# WDR72, WD repeat-containing protein 72, Homo sapiens

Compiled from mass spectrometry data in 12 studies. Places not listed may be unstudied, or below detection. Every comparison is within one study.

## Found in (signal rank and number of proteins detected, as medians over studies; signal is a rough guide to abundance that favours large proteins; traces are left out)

• bronchial epithelial cells — rank 2300 of 3700 (1 study)
• kidney — rank 2800 of 5200 (2 studies, 2500 to 3100)
• kidney tubulointerstitium — rank 3200 of 6800 (1 study)
• kidney tubules — rank 3100 of 5000 (1 study)

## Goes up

• H9 human embryonic stem cells differentiating into induced neurons by NGN2 induction; day 2 vs day 0 of neuronal differentiation: 1.9x (n=2)
• H9 human embryonic stem cells differentiating into induced neurons by NGN2 induction; day 4 vs day 0 of neuronal differentiation: 3.4x (n=2)
• H9 human embryonic stem cells differentiating into induced neurons by NGN2 induction; day 6 vs day 0 of neuronal differentiation: 1.8x (n=2)
• H9 human embryonic stem cells differentiating into induced neurons by NGN2 induction; day 8 vs day 0 of neuronal differentiation: 2.3x (n=2); this study has 2 more such comparisons
• human MCF10A cells; TGF-β1 (10 days) vs untreated: 1.4x (n=2)

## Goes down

• human A549 cells; influenza A virus infection (18 h) vs mock: 1.8x (n=3)
• human Huh7 hepatoma cells; 10 mM FAC with copper vs untreated: 1.5x (n=4)
• human NCI-H660 cells; compound T (48 h) vs DMSO: 1.5x (n=3)

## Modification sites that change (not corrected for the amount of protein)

• S1053 phosphorylation (Q3MJ13): human A549 cells; HBSS starvation (1 h) vs fed DMEM: 1.9x lower (n=6)
• S1053 phosphorylation (Q3MJ13): human ML-1 cells; 10% serum (10 min) vs untreated: 2.6x higher (n=4)